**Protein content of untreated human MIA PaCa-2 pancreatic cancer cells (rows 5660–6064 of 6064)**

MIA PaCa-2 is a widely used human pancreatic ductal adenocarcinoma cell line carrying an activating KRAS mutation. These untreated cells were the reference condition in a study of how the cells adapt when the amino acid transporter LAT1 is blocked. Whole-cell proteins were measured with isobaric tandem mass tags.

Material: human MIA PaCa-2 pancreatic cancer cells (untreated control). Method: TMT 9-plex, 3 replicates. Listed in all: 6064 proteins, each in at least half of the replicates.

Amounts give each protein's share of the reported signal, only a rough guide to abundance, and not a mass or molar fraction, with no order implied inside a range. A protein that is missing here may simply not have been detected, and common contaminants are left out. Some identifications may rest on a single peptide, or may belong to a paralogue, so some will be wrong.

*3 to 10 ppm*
{"gene": "ABCD1", "name": "ATP-binding cassette sub-family D member 1"}
{"gene": "ACAD8", "name": "Isobutyryl-CoA dehydrogenase, mitochondrial"}
{"gene": "AGTPBP1", "name": "Cytosolic carboxypeptidase 1"}
{"gene": "ANAPC16", "name": "Anaphase-promoting complex subunit 16"}
{"gene": "APAF1", "name": "Apoptotic protease-activating factor 1"}
{"gene": "AQP6", "name": "Aquaporin-6"}
{"gene": "ARIH1", "name": "E3 ubiquitin-protein ligase ARIH1"}
{"gene": "ARL5A", "name": "ADP-ribosylation factor-like protein 5A"}
{"gene": "ATAT1", "name": "Alpha-tubulin N-acetyltransferase 1"}
{"gene": "ATF6B", "name": "Cyclic AMP-dependent transcription factor ATF-6 beta"}
{"gene": "ATF7", "name": "Cyclic AMP-dependent transcription factor ATF-7"}
{"gene": "ATP11A", "name": "Phospholipid-transporting ATPase IH"}
{"gene": "ATP8B2", "name": "Phospholipid-transporting ATPase ID"}
{"gene": "ATXN1L", "name": "Ataxin-1-like"}
{"gene": "B3GNTL1", "name": "Queuosine-tRNA galactosyltransferase"}
{"gene": "B4GALT1", "name": "Beta-1,4-galactosyltransferase 1"}
{"gene": "BCAM", "name": "Basal cell adhesion molecule"}
{"gene": "BRI3", "name": "Membrane protein BRI3"}
{"gene": "BRMS1L", "name": "Breast cancer metastasis-suppressor 1-like protein"}
{"gene": "BST1", "name": "ADP-ribosyl cyclase/cyclic ADP-ribose hydrolase 2"}
{"gene": "BTBD2", "name": "BTB/POZ domain-containing protein 2"}
{"gene": "BTBD9", "name": "BTB/POZ domain-containing protein 9"}
{"gene": "BTN2A1", "name": "Butyrophilin subfamily 2 member A1"}
{"gene": "C1orf226", "name": "Uncharacterized protein C1orf226"}
{"gene": "C2CD2", "name": "C2 domain-containing protein 2"}
{"gene": "CCDC106", "name": "Coiled-coil domain-containing protein 106"}
{"gene": "CCDC77", "name": "Coiled-coil domain-containing protein 77"}
{"gene": "CCNT2", "name": "Cyclin-T2"}
{"gene": "CDK10", "name": "Cyclin-dependent kinase 10"}
{"gene": "CENATAC", "name": "Centrosomal AT-AC splicing factor"}
{"gene": "CENPK", "name": "Centromere protein K"}
{"gene": "CEP20", "name": "Centrosomal protein 20"}
{"gene": "CEP290", "name": "Centrosomal protein of 290 kDa"}
{"gene": "CEPT1", "name": "Choline/ethanolaminephosphotransferase 1"}
{"gene": "CFAP410", "name": "Cilia- and flagella-associated protein 410"}
{"gene": "CHCHD10", "name": "Coiled-coil-helix-coiled-coil-helix domain-containing protein 10, mitochondrial"}
{"gene": "CHD5", "name": "Chromodomain-helicase-DNA-binding protein 5"}
{"gene": "CHPF2", "name": "Chondroitin sulfate glucuronyltransferase"}
{"gene": "CHRAC1", "name": "Chromatin accessibility complex protein 1"}
{"gene": "CHST4", "name": "Carbohydrate sulfotransferase 4"}
{"gene": "CHTF8", "name": "Chromosome transmission fidelity protein 8 homolog"}
{"gene": "CLTCL1", "name": "Clathrin heavy chain 2"}
{"gene": "CNST", "name": "Consortin"}
{"gene": "COMMD3", "name": "COMM domain-containing protein 3"}
{"gene": "CREB5", "name": "Cyclic AMP-responsive element-binding protein 5"}
{"gene": "CRY1", "name": "Cryptochrome-1"}
{"gene": "CSNK1E", "name": "Casein kinase I isoform epsilon"}
{"gene": "CUL7", "name": "Cullin-7"}
{"gene": "CYP2U1", "name": "Cytochrome P450 2U1"}
{"gene": "DDHD1", "name": "Phospholipase DDHD1"}
{"gene": "DDHD2", "name": "Triacylglycerol hydrolase DDHD2"}
{"gene": "DENND2B", "name": "DENN domain-containing protein 2B"}
{"gene": "DENND4A", "name": "C-myc promoter-binding protein"}
{"gene": "DGCR6", "name": "Protein DGCR6"}
{"gene": "DGCR8", "name": "Microprocessor complex subunit DGCR8"}
{"gene": "DHDDS", "name": "Dehydrodolichyl diphosphate synthase complex subunit DHDDS"}
{"gene": "DNAJB7", "name": "DnaJ homolog subfamily B member 7"}
{"gene": "DNMT3A", "name": "DNA (cytosine-5)-methyltransferase 3A"}
{"gene": "DVL1", "name": "Segment polarity protein dishevelled homolog DVL-1"}
{"gene": "EBP", "name": "3-beta-hydroxysteroid-Delta(8),Delta(7)-isomerase"}
{"gene": "EEPD1", "name": "Endonuclease/exonuclease/phosphatase family domain-containing protein 1"}
{"gene": "EIF4EBP2", "name": "Eukaryotic translation initiation factor 4E-binding protein 2"}
{"gene": "ELP6", "name": "Elongator complex protein 6"}
{"gene": "ENGASE", "name": "Cytosolic endo-beta-N-acetylglucosaminidase"}
{"gene": "EPDR1", "name": "Mammalian ependymin-related protein 1"}
{"gene": "ERCC1", "name": "DNA excision repair protein ERCC-1"}
{"gene": "ERCC5", "name": "DNA excision repair protein ERCC-5"}
{"gene": "EVI5", "name": "Ecotropic viral integration site 5 protein homolog"}
{"gene": "EXD3", "name": "Exonuclease mut-7 homolog"}
{"gene": "EXOC6B", "name": "Exocyst complex component 6B"}
{"gene": "FAM169A", "name": "Soluble lamin-associated protein of 75 kDa"}
{"gene": "FANCE", "name": "Fanconi anemia group E protein"}
{"gene": "FAT4", "name": "Protocadherin Fat 4"}
{"gene": "FBXO17", "name": "F-box only protein 17"}
{"gene": "FBXO21", "name": "F-box only protein 21"}
{"gene": "FCSK", "name": "L-fucose kinase"}
{"gene": "FITM2", "name": "Acyl-coenzyme A diphosphatase FITM2"}
{"gene": "FMR1", "name": "Fragile X messenger ribonucleoprotein 1"}
{"gene": "FZD4", "name": "Frizzled-4"}
{"gene": "FZR1", "name": "Fizzy-related protein homolog"}
{"gene": "GAS2L1", "name": "GAS2-like protein 1"}
{"gene": "GATB", "name": "Glutamyl-tRNA(Gln) amidotransferase subunit B, mitochondrial"}
{"gene": "GET1", "name": "Guided entry of tail-anchored proteins factor 1"}
{"gene": "GK5", "name": "Glycerol kinase 5"}
{"gene": "GNPDA2", "name": "Glucosamine-6-phosphate deaminase 2"}
{"gene": "GOLM2", "name": "Protein GOLM2"}
{"gene": "GXYLT1", "name": "Glucoside xylosyltransferase 1"}
{"gene": "HAPLN1", "name": "Hyaluronan and proteoglycan link protein 1"}
{"gene": "HAUS3", "name": "HAUS augmin-like complex subunit 3"}
{"gene": "HAUS7", "name": "HAUS augmin-like complex subunit 7"}
{"gene": "HAX1", "name": "HCLS1-associated protein X-1"}
{"gene": "HEATR6", "name": "HEAT repeat-containing protein 6"}
{"gene": "HGSNAT", "name": "Heparan-alpha-glucosaminide N-acetyltransferase"}
{"gene": "HSPBAP1", "name": "HSPB1-associated protein 1"}
{"gene": "IGSF9", "name": "Protein turtle homolog A"}
{"gene": "INPP5F", "name": "Phosphatidylinositide phosphatase SAC2"}
{"gene": "INTS15", "name": "Integrator complex subunit 15"}
{"gene": "ITGA5", "name": "Integrin alpha-5"}
{"gene": "ITM2B", "name": "Integral membrane protein 2B"}
{"gene": "JAG2", "name": "Protein jagged-2"}
{"gene": "JAK1", "name": "Tyrosine-protein kinase JAK1"}
{"gene": "JTB", "name": "Protein JTB"}
{"gene": "KANSL2", "name": "KAT8 regulatory NSL complex subunit 2"}
{"gene": "KANSL3", "name": "KAT8 regulatory NSL complex subunit 3"}
{"gene": "KCTD10", "name": "BTB/POZ domain-containing adapter for CUL3-mediated RhoA degradation protein 3"}
{"gene": "KDELR3", "name": "ER lumen protein-retaining receptor 3"}
{"gene": "KIAA0753", "name": "Protein moonraker"}
{"gene": "KIAA1143", "name": "Uncharacterized protein KIAA1143"}
{"gene": "KIF16B", "name": "Kinesin-like protein KIF16B"}
{"gene": "KIF1B", "name": "Kinesin-like protein KIF1B"}
{"gene": "KIF1C", "name": "Kinesin-like protein KIF1C"}
{"gene": "KLC1", "name": "Kinesin light chain 1"}
{"gene": "LAMC1", "name": "Laminin subunit gamma-1"}
{"gene": "LAMTOR3", "name": "Ragulator complex protein LAMTOR3"}
{"gene": "LAPTM4A", "name": "Lysosomal-associated transmembrane protein 4A"}
{"gene": "LCMT2", "name": "tRNA wybutosine-synthesizing protein 4"}
{"gene": "LDAF1", "name": "Lipid droplet assembly factor 1"}
{"gene": "LEPROT", "name": "Leptin receptor gene-related protein"}
{"gene": "LMBR1", "name": "Limb region 1 protein homolog"}
{"gene": "LMTK2", "name": "Serine/threonine-protein kinase LMTK2"}
{"gene": "LPGAT1", "name": "Acyl-CoA:lysophosphatidylglycerol acyltransferase 1"}
{"gene": "LRP8", "name": "Low-density lipoprotein receptor-related protein 8"}
{"gene": "LYRM2", "name": "LYR motif-containing protein 2"}
{"gene": "LZTR1", "name": "Leucine-zipper-like transcriptional regulator 1"}
{"gene": "MAGED1", "name": "Melanoma-associated antigen D1"}
{"gene": "MAP4K3", "name": "Mitogen-activated protein kinase kinase kinase kinase 3"}
{"gene": "MAP4K5", "name": "Mitogen-activated protein kinase kinase kinase kinase 5"}
{"gene": "MARS2", "name": "Methionine--tRNA ligase, mitochondrial"}
{"gene": "MED21", "name": "Mediator of RNA polymerase II transcription subunit 21"}
{"gene": "MED7", "name": "Mediator of RNA polymerase II transcription subunit 7"}
{"gene": "Mgu", "name": "Uroporphyrinogen-III synthase"}
{"gene": "MIB2", "name": "E3 ubiquitin-protein ligase MIB2"}
{"gene": "MINK1", "name": "Misshapen-like kinase 1"}
{"gene": "MND1", "name": "Meiotic nuclear division protein 1 homolog"}
{"gene": "MPV17L", "name": "Mpv17-like protein"}
{"gene": "MPV17L2", "name": "Mpv17-like protein 2"}
{"gene": "MRGBP", "name": "MRG/MORF4L-binding protein"}
{"gene": "MRPL43", "name": "Large ribosomal subunit protein mL43"}
{"gene": "MRTFA", "name": "Myocardin-related transcription factor A"}
{"gene": "MTF2", "name": "Metal-response element-binding transcription factor 2"}
{"gene": "MTFR1L", "name": "Mitochondrial fission regulator 1-like"}
{"gene": "MTIF3", "name": "Translation initiation factor IF-3, mitochondrial"}
{"gene": "MUTYH", "name": "Adenine DNA glycosylase"}
{"gene": "N4BP2L2", "name": "NEDD4-binding protein 2-like 2"}
{"gene": "NFRKB", "name": "Nuclear factor related to kappa-B-binding protein"}
{"gene": "NFX1", "name": "Transcriptional repressor NF-X1"}
{"gene": "NFXL1", "name": "NF-X1-type zinc finger protein NFXL1"}
{"gene": "NGRN", "name": "Neugrin"}
{"gene": "NHSL1", "name": "NHS-like protein 1"}
{"gene": "NIBAN1", "name": "Protein Niban 1"}
{"gene": "NIN", "name": "Ninein"}
{"gene": "NLRX1", "name": "NLR family member X1"}
{"gene": "NRAS", "name": "GTPase NRas"}
{"gene": "OBSL1", "name": "Obscurin-like protein 1"}
{"gene": "OGFOD2", "name": "2-oxoglutarate and iron-dependent oxygenase domain-containing protein 2"}
{"gene": "OGFOD3", "name": "2-oxoglutarate and iron-dependent oxygenase domain-containing protein 3"}
{"gene": "OSBPL2", "name": "Oxysterol-binding protein-related protein 2"}
{"gene": "PALS1", "name": "Protein PALS1"}
{"gene": "PAPOLG", "name": "Poly(A) polymerase gamma"}
{"gene": "PBX2", "name": "Pre-B-cell leukemia transcription factor 2"}
{"gene": "PDP1", "name": "[Pyruvate dehydrogenase [acetyl-transferring]]-phosphatase 1, mitochondrial"}
{"gene": "PFKFB3", "name": "6-phosphofructo-2-kinase/fructose-2,6-bisphosphatase 3"}
{"gene": "PGS1", "name": "CDP-diacylglycerol--glycerol-3-phosphate 3-phosphatidyltransferase, mitochondrial"}
{"gene": "PHF8", "name": "Histone lysine demethylase PHF8"}
{"gene": "PI4KB", "name": "Phosphatidylinositol 4-kinase beta"}
{"gene": "PIGO", "name": "GPI ethanolamine phosphate transferase 3, catalytic subunit"}
{"gene": "PIP5K1C", "name": "Phosphatidylinositol 4-phosphate 5-kinase type-1 gamma"}
{"gene": "PLPP6", "name": "Polyisoprenoid diphosphate/phosphate phosphohydrolase PLPP6"}
{"gene": "PLTP", "name": "Phospholipid transfer protein"}
{"gene": "POLG", "name": "DNA polymerase subunit gamma-1"}
{"gene": "POLH", "name": "DNA polymerase eta"}
{"gene": "POLL", "name": "DNA polymerase lambda"}
{"gene": "PPCDC", "name": "Phosphopantothenoylcysteine decarboxylase"}
{"gene": "PPFIBP2", "name": "Liprin-beta-2"}
{"gene": "PPP1R12C", "name": "Protein phosphatase 1 regulatory subunit 12C"}
{"gene": "PRAG1", "name": "Inactive tyrosine-protein kinase PRAG1"}
{"gene": "PRKAB2", "name": "5'-AMP-activated protein kinase subunit beta-2"}
{"gene": "PTAR1", "name": "Protein prenyltransferase alpha subunit repeat-containing protein 1"}
{"gene": "PTTG1", "name": "Securin"}
{"gene": "PXDC1", "name": "PX domain-containing protein 1"}
{"gene": "R3HCC1L", "name": "Coiled-coil domain-containing protein R3HCC1L"}
{"gene": "RBL2", "name": "Retinoblastoma-like protein 2"}
{"gene": "RECQL4", "name": "ATP-dependent DNA helicase Q4"}
{"gene": "REPIN1", "name": "DNA-binding protein REPIN1"}
{"gene": "RLIG1", "name": "RNA ligase 1"}
{"gene": "RNF123", "name": "E3 ubiquitin-protein ligase RNF123"}
{"gene": "RNF26", "name": "E3 ubiquitin-protein ligase RNF26"}
{"gene": "RNF6", "name": "E3 ubiquitin-protein ligase RNF6"}
{"gene": "RPGRIP1L", "name": "Protein fantom"}
{"gene": "RSRC1", "name": "Serine/Arginine-related protein 53"}
{"gene": "RWDD4", "name": "RWD domain-containing protein 4"}
{"gene": "S100A9", "name": "Protein S100-A9"}
{"gene": "SCOC", "name": "Short coiled-coil protein"}
{"gene": "SEC22A", "name": "Vesicle-trafficking protein SEC22a"}
{"gene": "SENP1", "name": "Sentrin-specific protease 1"}
{"gene": "SENP2", "name": "Sentrin-specific protease 2"}
{"gene": "SEPSECS", "name": "O-phosphoseryl-tRNA(Sec) selenium transferase"}
{"gene": "SEPTIN6", "name": "Septin-6"}
{"gene": "SERAC1", "name": "Protein SERAC1"}
{"gene": "SETD2", "name": "Histone-lysine N-methyltransferase SETD2"}
{"gene": "SHB", "name": "SH2 domain-containing adapter protein B"}
{"gene": "SHPRH", "name": "E3 ubiquitin-protein ligase SHPRH"}
{"gene": "SHROOM1", "name": "Protein Shroom1"}
{"gene": "SIDT2", "name": "SID1 transmembrane family member 2"}
{"gene": "SKI", "name": "Ski oncogene"}
{"gene": "SLBP", "name": "Histone RNA hairpin-binding protein"}
{"gene": "SLC25A40", "name": "Mitochondrial glutathione transporter SLC25A40"}
{"gene": "SLC2A12", "name": "Solute carrier family 2, facilitated glucose transporter member 12"}
{"gene": "SLC39A11", "name": "Zinc transporter ZIP11"}
{"gene": "SLC43A2", "name": "Large neutral amino acids transporter small subunit 4"}
{"gene": "SLC66A1", "name": "Lysosomal amino acid transporter 1 homolog"}
{"gene": "SLC9A7", "name": "Sodium/hydrogen exchanger 7"}
{"gene": "SMG9", "name": "Nonsense-mediated mRNA decay factor SMG9"}
{"gene": "SMIM7", "name": "Small integral membrane protein 7"}
{"gene": "SMO", "name": "Protein smoothened"}
{"gene": "SOS2", "name": "Son of sevenless homolog 2"}
{"gene": "SPIDR", "name": "DNA repair-scaffolding protein"}
{"gene": "SPSB2", "name": "SPRY domain-containing SOCS box protein 2"}
{"gene": "SRSF8", "name": "Serine/arginine-rich splicing factor 8"}
{"gene": "SSBP4", "name": "Single-stranded DNA-binding protein 4"}
{"gene": "STARD3", "name": "StAR-related lipid transfer protein 3"}
{"gene": "STARD7", "name": "StAR-related lipid transfer protein 7, mitochondrial"}
{"gene": "STK40", "name": "Serine/threonine-protein kinase 40"}
{"gene": "STN1", "name": "CST complex subunit STN1"}
{"gene": "STX17", "name": "Syntaxin-17"}
{"gene": "TAB3", "name": "TGF-beta-activated kinase 1 and MAP3K7-binding protein 3"}
{"gene": "TADA1", "name": "Transcriptional adapter 1"}
{"gene": "TANC2", "name": "Protein TANC2"}
{"gene": "TAPBP", "name": "Tapasin"}
{"gene": "TBCK", "name": "TBC domain-containing protein kinase-like protein"}
{"gene": "TCF7", "name": "Transcription factor 7"}
{"gene": "TEDC1", "name": "Tubulin epsilon and delta complex protein 1"}
{"gene": "TEFM", "name": "Transcription elongation factor, mitochondrial"}
{"gene": "TENM4", "name": "Teneurin-4"}
{"gene": "TGFBRAP1", "name": "Transforming growth factor-beta receptor-associated protein 1"}
{"gene": "THAP11", "name": "THAP domain-containing protein 11"}
{"gene": "THAP4", "name": "Peroxynitrite isomerase THAP4"}
{"gene": "THEMIS2", "name": "Protein THEMIS2"}
{"gene": "THSD4", "name": "Thrombospondin type-1 domain-containing protein 4"}
{"gene": "TMEM126B", "name": "Complex I assembly factor TMEM126B, mitochondrial"}
{"gene": "TMEM164", "name": "Transmembrane protein 164"}
{"gene": "TMEM238", "name": "Transmembrane protein 238"}
{"gene": "TMEM50B", "name": "Transmembrane protein 50B"}
{"gene": "TMEM59", "name": "Transmembrane protein 59"}
{"gene": "TRAPPC1", "name": "Trafficking protein particle complex subunit 1"}
{"gene": "TRAPPC10", "name": "Trafficking protein particle complex subunit 10"}
{"gene": "TRAPPC14", "name": "Trafficking protein particle complex subunit 14"}
{"gene": "TRIB3", "name": "Tribbles homolog 3"}
{"gene": "TRIM16", "name": "Tripartite motif-containing protein 16"}
{"gene": "TRIM65", "name": "E3 ubiquitin-protein ligase TRIM65"}
{"gene": "TRMT2A", "name": "tRNA (uracil-5-)-methyltransferase homolog A"}
{"gene": "TRPC1", "name": "Short transient receptor potential channel 1"}
{"gene": "TSEN2", "name": "tRNA-splicing endonuclease subunit Sen2"}
{"gene": "TSPAN1", "name": "Tetraspanin-1"}
{"gene": "TTC14", "name": "Tetratricopeptide repeat protein 14"}
{"gene": "TTC28", "name": "Tetratricopeptide repeat protein 28"}
{"gene": "TTC39B", "name": "Tetratricopeptide repeat protein 39B"}
{"gene": "TUBGCP4", "name": "Gamma-tubulin complex component 4"}
{"gene": "TXNIP", "name": "Thioredoxin-interacting protein"}
{"gene": "UBAP1", "name": "Ubiquitin-associated protein 1"}
{"gene": "UBE2L5", "name": "Ubiquitin-conjugating enzyme E2 L5"}
{"gene": "UGCG", "name": "Ceramide glucosyltransferase"}
{"gene": "ULBP3", "name": "UL16-binding protein 3"}
{"gene": "UNC13B", "name": "Protein unc-13 homolog B"}
{"gene": "UQCC4", "name": "Ubiquinol-cytochrome c reductase complex assembly factor 4"}
{"gene": "VANGL1", "name": "Vang-like protein 1"}
{"gene": "VEZF1", "name": "Vascular endothelial zinc finger 1"}
{"gene": "VMA22", "name": "Vacuolar ATPase assembly protein VMA22"}
{"gene": "VPS13D", "name": "Intermembrane lipid transfer protein VPS13D"}
{"gene": "VPS18", "name": "Vacuolar protein sorting-associated protein 18 homolog"}
{"gene": "VSIR", "name": "V-type immunoglobulin domain-containing suppressor of T-cell activation"}
{"gene": "WDR13", "name": "WD repeat-containing protein 13"}
{"gene": "WDR91", "name": "WD repeat-containing protein 91"}
{"gene": "WNK2", "name": "Serine/threonine-protein kinase WNK2"}
{"gene": "ZBTB2", "name": "Zinc finger and BTB domain-containing protein 2"}
{"gene": "ZBTB21", "name": "Zinc finger and BTB domain-containing protein 21"}
{"gene": "ZDHHC17", "name": "Palmitoyltransferase ZDHHC17"}
{"gene": "ZFAND2B", "name": "AN1-type zinc finger protein 2B"}
{"gene": "ZFP1", "name": "Zinc finger protein 1 homolog"}
{"gene": "ZFP36L2", "name": "mRNA decay activator protein ZFP36L2"}
{"gene": "ZMIZ2", "name": "Zinc finger MIZ domain-containing protein 2"}
{"gene": "ZNF148", "name": "Zinc finger protein 148"}
{"gene": "ZNF384", "name": "Zinc finger protein 384"}
{"gene": "ZNF397", "name": "Zinc finger protein 397"}
{"gene": "ZNF438", "name": "Zinc finger protein 438"}
{"gene": "ZNF597", "name": "Zinc finger protein 597"}
{"gene": "ZNF689", "name": "Zinc finger protein 689"}
{"gene": "ZNRD2", "name": "Protein ZNRD2"}
{"gene": "ZSCAN18", "name": "Zinc finger and SCAN domain-containing protein 18"}
{"gene": "ZSCAN21", "name": "Zinc finger and SCAN domain-containing protein 21"}

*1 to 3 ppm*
{"gene name": "AATK", "name": "Serine/threonine-protein kinase LMTK1"}
{"gene name": "AJUBA", "name": "LIM domain-containing protein ajuba"}
{"gene name": "AMMECR1L", "name": "AMMECR1-like protein"}
{"gene name": "AP1S3", "name": "AP-1 complex subunit sigma-3"}
{"gene name": "APBB1", "name": "Amyloid beta precursor protein binding family B member 1"}
{"gene name": "ATRN", "name": "Attractin"}
{"gene name": "BAP1", "name": "Ubiquitin carboxyl-terminal hydrolase BAP1"}
{"gene name": "BBC3", "name": "Bcl-2-binding component 3, isoforms 1/2"}
{"gene name": "BCOR", "name": "BCL-6 corepressor"}
{"gene name": "BORCS6", "name": "BLOC-1-related complex subunit 6"}
{"gene name": "BRF2", "name": "Transcription factor IIIB 50 kDa subunit"}
{"gene name": "BSCL2", "name": "Seipin"}
{"gene name": "C15orf61", "name": "Uncharacterized protein C15orf61"}
{"gene name": "C6orf120", "name": "UPF0669 protein C6orf120"}
{"gene name": "CAMK2D", "name": "Calcium/calmodulin-dependent protein kinase type II subunit delta"}
{"gene name": "CAPN15", "name": "Calpain-15"}
{"gene name": "CBX2", "name": "Chromobox protein homolog 2"}
{"gene name": "CCDC136", "name": "Coiled-coil domain-containing protein 136"}
{"gene name": "CCDC93", "name": "Coiled-coil domain-containing protein 93"}
{"gene name": "CCNY", "name": "Cyclin-Y"}
{"gene name": "CENPM", "name": "Centromere protein M"}
{"gene name": "CFAP97", "name": "Cilia- and flagella-associated protein 97"}
{"gene name": "CHD6", "name": "Chromodomain-helicase-DNA-binding protein 6"}
{"gene name": "CHD9", "name": "Chromodomain-helicase-DNA-binding protein 9"}
{"gene name": "CHST7", "name": "Carbohydrate sulfotransferase 7"}
{"gene name": "COL6A3", "name": "Collagen alpha-3(VI) chain"}
{"gene name": "DCAF10", "name": "DDB1- and CUL4-associated factor 10"}
{"gene name": "DHRS2", "name": "Dehydrogenase/reductase SDR family member 2, mitochondrial"}
{"gene name": "DLG4", "name": "Disks large homolog 4"}
{"gene name": "DVL3", "name": "Segment polarity protein dishevelled homolog DVL-3"}
{"gene name": "ELFN1", "name": "Protein ELFN1"}
{"gene name": "EMSY", "name": "BRCA2-interacting transcriptional repressor EMSY"}
{"gene name": "ENC1", "name": "Ectoderm-neural cortex protein 1"}
{"gene name": "FCHSD2", "name": "F-BAR and double SH3 domains protein 2"}
{"gene name": "FIG4", "name": "Polyphosphoinositide phosphatase"}
{"gene name": "GCOM2", "name": "Putative GRINL1B complex locus protein 2"}
{"gene name": "GJC1", "name": "Gap junction gamma-1 protein"}
{"gene name": "GOLGB1", "name": "Golgin subfamily B member 1"}
{"gene name": "GON4L", "name": "GON-4-like protein"}
{"gene name": "IFNAR1", "name": "Interferon alpha/beta receptor 1"}
{"gene name": "IFT140", "name": "Intraflagellar transport protein 140 homolog"}
{"gene name": "IQCB1", "name": "IQ calmodulin-binding motif-containing protein 1"}
{"gene name": "IRX5", "name": "Iroquois-class homeodomain protein IRX-5"}
{"gene name": "KCTD3", "name": "BTB/POZ domain-containing protein KCTD3"}
{"gene name": "KDM4B", "name": "Lysine-specific demethylase 4B"}
{"gene name": "KMT2C", "name": "Histone-lysine N-methyltransferase 2C"}
{"gene name": "KMT2D", "name": "Histone-lysine N-methyltransferase 2D"}
{"gene name": "KMT5A", "name": "N-lysine methyltransferase KMT5A"}
{"gene name": "LLGL2", "name": "LLGL scribble cell polarity complex component 2"}
{"gene name": "LRP1", "name": "Prolow-density lipoprotein receptor-related protein 1"}
{"gene name": "LRP10", "name": "Low-density lipoprotein receptor-related protein 10"}
{"gene name": "MAP4K2", "name": "Mitogen-activated protein kinase kinase kinase kinase 2"}
{"gene name": "MAP6D1", "name": "MAP6 domain-containing protein 1"}
{"gene name": "MCEE", "name": "Methylmalonyl-CoA epimerase, mitochondrial"}
{"gene name": "MCRS1", "name": "Microspherule protein 1"}
{"gene name": "MEX3C", "name": "RNA-binding E3 ubiquitin-protein ligase MEX3C"}
{"gene name": "MRM1", "name": "rRNA methyltransferase 1, mitochondrial"}
{"gene name": "MTFR1", "name": "Mitochondrial fission regulator 1"}
{"gene name": "MTSS2", "name": "Protein MTSS 2"}
{"gene name": "NAT8", "name": "N-acetyltransferase 8"}
{"gene name": "NCOA3", "name": "Nuclear receptor coactivator 3"}
{"gene name": "NOLC1", "name": "Nucleolar and coiled-body phosphoprotein 1"}
{"gene name": "PANX1", "name": "Pannexin-1"}
{"gene name": "PASK", "name": "PAS domain-containing serine/threonine-protein kinase"}
{"gene name": "PCMTD1", "name": "Protein-L-isoaspartate O-methyltransferase domain-containing protein 1"}
{"gene name": "PGGT1B", "name": "Geranylgeranyl transferase type-1 subunit beta"}
{"gene name": "PLSCR3", "name": "Phospholipid scramblase 3"}
{"gene name": "POLR2M", "name": "DNA-directed RNA polymerase II subunit GRINL1A, isoforms 4/5"}
{"gene name": "POM121C", "name": "Nuclear envelope pore membrane protein POM 121C"}
{"gene name": "POU2F1", "name": "POU domain, class 2, transcription factor 1"}
{"gene name": "PPHLN1", "name": "Periphilin-1"}
{"gene name": "PRR14", "name": "Proline-rich protein 14"}
{"gene name": "PTPN18", "name": "Tyrosine-protein phosphatase non-receptor type 18"}
{"gene name": "PUM1", "name": "Pumilio homolog 1"}
{"gene name": "RABL2B", "name": "Rab-like protein 2B"}
{"gene name": "RAD51D", "name": "DNA repair protein RAD51 homolog 4"}
{"gene name": "RASGRF2", "name": "Ras-specific guanine nucleotide-releasing factor 2"}
{"gene name": "RBP7", "name": "Retinoid-binding protein 7"}
{"gene name": "RIN3", "name": "Ras and Rab interactor 3"}
{"gene name": "RIPK2", "name": "Receptor-interacting serine/threonine-protein kinase 2"}
{"gene name": "RNASEH2C", "name": "Ribonuclease H2 subunit C"}
{"gene name": "RNF121", "name": "E3 ubiquitin ligase RNF121"}
{"gene name": "RNF25", "name": "E3 ubiquitin-protein ligase RNF25"}
{"gene name": "RPAP2", "name": "Putative RNA polymerase II subunit B1 CTD phosphatase RPAP2"}
{"gene name": "RPP14", "name": "Ribonuclease P protein subunit p14"}
{"gene name": "S1PR5", "name": "Sphingosine 1-phosphate receptor 5"}
{"gene name": "SCAP", "name": "Sterol regulatory element-binding protein cleavage-activating protein"}
{"gene name": "SESN2", "name": "Sestrin-2"}
{"gene name": "SHKBP1", "name": "SH3KBP1-binding protein 1"}
{"gene name": "SIPA1L3", "name": "Signal-induced proliferation-associated 1-like protein 3"}
{"gene name": "SIRT7", "name": "NAD-dependent protein deacetylase sirtuin-7"}
{"gene name": "SIX4", "name": "Homeobox protein SIX4"}
{"gene name": "SMIM13", "name": "Small integral membrane protein 13"}
{"gene name": "SNRNP48", "name": "U11/U12 small nuclear ribonucleoprotein 48 kDa protein"}
{"gene name": "SNX15", "name": "Sorting nexin-15"}
{"gene name": "SNX16", "name": "Sorting nexin-16"}
{"gene name": "SNX30", "name": "Sorting nexin-30"}
{"gene name": "SWI5", "name": "DNA repair protein SWI5 homolog"}
{"gene name": "TADA2B", "name": "Transcriptional adapter 2-beta"}
{"gene name": "TBC1D2B", "name": "TBC1 domain family member 2B"}
{"gene name": "TBCEL", "name": "Tubulin-specific chaperone cofactor E-like protein"}
{"gene name": "TNFRSF10D", "name": "Tumor necrosis factor receptor superfamily member 10D"}
{"gene name": "TNFRSF1A", "name": "Tumor necrosis factor receptor superfamily member 1A"}
{"gene name": "TPRKB", "name": "EKC/KEOPS complex subunit TPRKB"}
{"gene name": "TPST1", "name": "Protein-tyrosine sulfotransferase 1"}
{"gene name": "USB1", "name": "U6 snRNA phosphodiesterase 1"}
{"gene name": "USP42", "name": "Ubiquitin carboxyl-terminal hydrolase 42"}
{"gene name": "WDR7", "name": "WD repeat-containing protein 7"}
{"gene name": "WDR83", "name": "WD repeat domain-containing protein 83"}
{"gene name": "XPR1", "name": "Solute carrier family 53 member 1"}
{"gene name": "YIPF5", "name": "Protein YIPF5"}
{"gene name": "ZFYVE27", "name": "Protrudin"}
{"gene name": "ZNF274", "name": "Neurotrophin receptor-interacting factor homolog"}
{"gene name": "ZNF3", "name": "Zinc finger protein 3"}
{"gene name": "ZNF837", "name": "Zinc finger protein 837"}